# HA-Aurora A co-immunoprecipitation with RNase treatment in S-phase human MV4-11 cells

Human MV4-11 leukemia cells expressing HA-tagged Aurora A (AURKA), a kinase essential for mitosis, were arrested in S-phase by double thymidine block. Lysates were digested with a mixture of ribonucleases before anti-HA immunoprecipitation and compared with empty-vector cells treated the same way. Removing RNA tests which partners bind Aurora A through protein contacts, not through shared RNA.

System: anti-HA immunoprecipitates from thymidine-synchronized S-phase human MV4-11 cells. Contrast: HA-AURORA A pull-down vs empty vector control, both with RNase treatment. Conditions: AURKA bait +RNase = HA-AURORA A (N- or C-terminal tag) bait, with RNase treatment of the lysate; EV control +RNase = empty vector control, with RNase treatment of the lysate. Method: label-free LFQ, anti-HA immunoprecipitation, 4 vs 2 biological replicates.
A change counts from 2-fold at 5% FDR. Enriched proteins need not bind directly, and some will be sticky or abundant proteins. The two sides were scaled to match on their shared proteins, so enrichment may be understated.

Of 795 proteins compared, 44 were enriched.

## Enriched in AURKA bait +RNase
* AURKA – Aurora kinase A [O14965]: 6600x, 4/4 agree
* CDC37 – Hsp90 co-chaperone Cdc37 [Q16543]: 560x, 4/4 agree
* PFKL – ATP-dependent 6-phosphofructokinase, liver type [P17858]: 17x, 4/4 agree

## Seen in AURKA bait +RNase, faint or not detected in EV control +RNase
* TPX2 – Targeting protein for Xklp2 [Q9ULW0]: 4/4 replicates
* SH3GL1 – Endophilin-A2 [Q99961]: 4/4 replicates
* PPP6R3 – Serine/threonine-protein phosphatase 6 regulatory subunit 3 [Q5H9R7]: 4/4 replicates
* INCENP – Inner centromere protein [Q9NQS7]: 4/4 replicates
* CEP192 – Centrosomal protein of 192 kDa [Q8TEP8]: 4/4 replicates
* CEP128 – Centrosomal protein of 128 kDa [Q6ZU80]: 4/4 replicates
* VIM – Vimentin [P08670]: 4/4 replicates
* DPYSL2 – Dihydropyrimidinase-related protein 2 [Q16555]: 4/4 replicates
* YLPM1 – YLP motif-containing protein 1 [P49750]: 4/4 replicates
* FKBP5 – Peptidyl-prolyl cis-trans isomerase FKBP5 [Q13451]: 4/4 replicates
* PPP6R2 – Serine/threonine-protein phosphatase 6 regulatory subunit 2 [O75170]: 4/4 replicates
* SNRPD3 – Small nuclear ribonucleoprotein Sm D3 [P62318]: 4/4 replicates
* CNTRL – Centriolin [Q7Z7A1]: 4/4 replicates
* ODF2 – Outer dense fiber protein 2 [Q5BJF6]: 4/4 replicates
* NUMA1 – Nuclear mitotic apparatus protein 1 [Q14980]: 4/4 replicates
* DICER1 – Endoribonuclease Dicer [Q9UPY3]: 4/4 replicates
* NFKB1 – Nuclear factor NF-kappa-B p105 subunit [P19838]: 4/4 replicates
* TNKS1BP1 – 182 kDa tankyrase-1-binding protein [Q9C0C2]: 4/4 replicates
* NDUFA10 – NADH dehydrogenase [ubiquinone] 1 alpha subcomplex subunit 10, mitochondrial [O95299]: 4/4 replicates
* TRIM27 – Zinc finger protein RFP [P14373]: 4/4 replicates
* SQSTM1 – Sequestosome-1 [Q13501]: 4/4 replicates
* POC1A – POC1 centriolar protein homolog A [Q8NBT0]: 4/4 replicates
* OBI1 – ORC ubiquitin ligase 1 [Q5W0B1]: 4/4 replicates
* WDR62 – WD repeat-containing protein 62 [O43379]: 4/4 replicates
* CEP135 – Centrosomal protein of 135 kDa [Q66GS9]: 4/4 replicates
* AKR7A2 – Aflatoxin B1 aldehyde reductase member 2 [O43488]: 4/4 replicates
* FAAP100 – Fanconi anemia core complex-associated protein 100 [Q0VG06]: 4/4 replicates
* NIN – Ninein [Q8N4C6]: 4/4 replicates
* DDHD1 – Phospholipase DDHD1 [Q8NEL9]: 4/4 replicates
* PRMT5 – Protein arginine N-methyltransferase 5 [O14744]: 4/4 replicates
* CHERP – Calcium homeostasis endoplasmic reticulum protein [Q8IWX8]: 4/4 replicates
* ACACA – Acetyl-CoA carboxylase 1 [Q13085]: 4/4 replicates
* DOCK7 – Dedicator of cytokinesis protein 7 [Q96N67]: 4/4 replicates
* ARHGAP45 – Rho GTPase-activating protein 45 [Q92619]: 4/4 replicates
* TBK1 – Serine/threonine-protein kinase TBK1 [Q9UHD2]: 4/4 replicates
* ELANE – Neutrophil elastase [P08246]: 4/4 replicates
* PABPC1 – Polyadenylate-binding protein 1 [P11940]: 4/4 replicates
* CBX3 – Chromobox protein homolog 3 [Q13185]: 4/4 replicates
* MAP3K20 – Mitogen-activated protein kinase kinase kinase 20 [Q9NYL2]: 4/4 replicates
* CCT4 – T-complex protein 1 subunit delta [P50991]: 4/4 replicates
* IK – Protein Red [Q13123]: 4/4 replicates

TPX2 and the kinase co-chaperone CDC37, which typically accompanies newly made or overexpressed kinases, are among the top enriched proteins. Centrosomal proteins (CEP192, CEP128, centriolin, WDR62) and the protein phosphatase 6 regulatory subunits PPP6R2 and PPP6R3 also stay bound after RNA digestion. The bait is expressed from a transgene.